Title: Polar metabolites in duodenal mucus and luminal content of male mice after intracerebroventricular saline

Duodenal mucus and luminal content were collected from 8-week-old male mice given sterile saline through a cannula into a brain ventricle. These animals are the vehicle controls for a study testing whether central leptin, a hormone that acts on the hypothalamus to signal energy sufficiency, can rapidly alter the gut's microbes and chemistry. Mice were fasted for two hours before injection and sampled four hours later. Polar small molecules were extracted with organic solvent and measured by hydrophilic-interaction liquid chromatography–tandem mass spectrometry.

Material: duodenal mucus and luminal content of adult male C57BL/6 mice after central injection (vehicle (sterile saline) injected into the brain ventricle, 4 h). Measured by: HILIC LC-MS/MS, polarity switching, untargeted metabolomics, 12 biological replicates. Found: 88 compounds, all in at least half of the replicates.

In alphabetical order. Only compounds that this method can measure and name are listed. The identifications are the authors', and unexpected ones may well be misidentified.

1-Methylhistidine
3-Methylhistidine
3-Pyridylacetic acid
4-Hydroxyphenyllactic acid
Acetylcholine
ADMA
Alanine
Allantoin
Arginine
Ascorbic acid
Asparagine
Aspartic acid
Betaine
Cadaverine
CAR 12:0
CAR 2:0
CAR 3:0
CAR 6:0
Carnosine
CDP-choline
Citrulline
Creatine
Deoxycarnitine
Ergothioneine
Fumaric acid
Glutamine
Glutamyl-glutamine
Glycerophosphate
Glycerophosphocholine
Glycine
Guanosine
Hexitol
Histamine
Histidine
Hydroxybutyric acid
Hydroxyproline
Hypotaurine
Hypoxanthine
Indoxyl sulfate
Inosine
Isoleucine
Kynurenic acid
Lactic acid
Leucine
Lysine
Malonic acid
Methionine
Methylhistamine
N-Acetylarginine
N-Acetylglutamic acid
N-Acetylglutamine
N-Acetylglycine
N-Acetylhexosamine
N-Acetylserine
N-alpha-Acetyllysine
N1-Acetylspermidine
N8-Acetylspermidine
Nicotinamide
Nicotinamide N-oxide
Ornithine
Pantothenic acid
PC 32:0
Phenylalanine
Phosphocholine
Proline
Putrescine
Pyridoxamine
Pyridoxic acid
Pyruvic acid
Riboflavin
Serine
Stachydrine
Succinic acid
Taurine
Thiamine
Threonine
Trigonelline
Trimethyllysine
Tyrosine
UDP-N-acetylhexosamine
UMP
Uracil
Urea
Ureidopropionic acid
Uridine
Valine
Xanthine
Xanthurenic acid

The list is not ordered by amount. It mixes host and dietary amino acids and their acetylated forms with plant-derived compounds from chow, such as stachydrine and trigonelline, and with amines typical of microbial activity, such as cadaverine, putrescine and acetylated spermidines. Duodenal content also receives bile and pancreatic secretions, so not every compound comes from the lumen or the microbiota.